BT_0539, Putative Na+/sulphate transporter, Bacteroides thetaiotaomicron

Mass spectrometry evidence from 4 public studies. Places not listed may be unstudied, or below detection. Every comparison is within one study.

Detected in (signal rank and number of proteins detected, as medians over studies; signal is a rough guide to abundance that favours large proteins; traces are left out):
- cultured cells | rank 1200 of 2000 (3 studies, 870 to 1200)
- cultured cells (Bacteroides thetaiotaomicron with Agathobacter rectalis) | rank 1300 of 2000 (1 study)

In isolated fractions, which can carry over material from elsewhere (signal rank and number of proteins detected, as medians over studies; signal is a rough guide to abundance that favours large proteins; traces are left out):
- cultured cells, membranes | rank 250 of 3200 (1 study)